At1g13690, (thale cress) hypothetical protein, Arabidopsis thaliana

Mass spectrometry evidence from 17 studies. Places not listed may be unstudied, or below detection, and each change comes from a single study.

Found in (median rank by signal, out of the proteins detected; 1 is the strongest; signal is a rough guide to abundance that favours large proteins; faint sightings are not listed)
* seedling — no. 1800 of 4900 (4 studies, 1300 to 3600)
* leaf — no. 1500 of 3000 (3 studies, 950 to 2500)
* dry seed — no. 1500 of 2800 (1 study)
* cell suspension culture — no. 3000 of 4800 (1 study)
* root — no. 5000 of 7800 (2 studies, 4700 to 5200)

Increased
* rosette leaves of Arabidopsis thaliana Col-0 plants; combined high light and chilling stress (72 h) vs control conditions, in Col-0: 1.7× (n=3)

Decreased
* seedlings of Arabidopsis thaliana Col-0; 150 mM NaCl for 2 days vs untreated, in Col-0: 1.9× (n=3)
* Arabidopsis thaliana plants; carbon starvation vs control with carbon, in atg5 knockout: 2.1× (n=4)
* Arabidopsis thaliana plants; nitrogen starvation vs control with nitrogen, in atg5 knockout: 1.8× (n=4)
* Arabidopsis thaliana plants; carbon starvation vs control with carbon, in atg7 knockout: 3× (n=4)
* Arabidopsis thaliana plants; carbon starvation vs control with carbon, in atg8 nine-gene mutant: 2.8× (n=4)

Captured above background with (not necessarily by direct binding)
* anti-FLAG pull-downs from flowers of Arabidopsis thaliana; NRPD1-3xFLAG pull-down vs nrpd1-3 mutant without tag: 2.5× (n=3)
* streptavidin pull-downs from biotin-treated 7-day-old Arabidopsis thaliana seedlings; GBPL3-TurboID-3HA pull-down vs wild-type control pull-down: quantified only in GBPL3 bait (n=2)
* AtGRP7 RNA-bait pull-downs from nuclear protein extract of Arabidopsis thaliana seedlings vs empty-bead pull-downs from nuclear protein extract of Arabidopsis thaliana seedlings; AtGRP7 RNA bait pull-down vs empty beads: 2.5× (n=4)
* anti-GFP pull-downs from total extracts of 10-day-old Arabidopsis thaliana seedlings; ACINUS-VENUS-TurboID pull-down vs YFP-TurboID control pull-down: quantified only in ACINUS bait (n=3)
* anti-GFP pull-downs from nucleus-enriched extracts of 10-day-old Arabidopsis thaliana seedlings; ACINUS-VENUS-TurboID pull-down vs YFP-TurboID control pull-down: quantified only in ACINUS bait (n=3)
* GFP-trap pull-downs from nuclei of Arabidopsis thaliana shoot tissue; CHR4 pull-down vs YFP alone: 2.7× (n=3)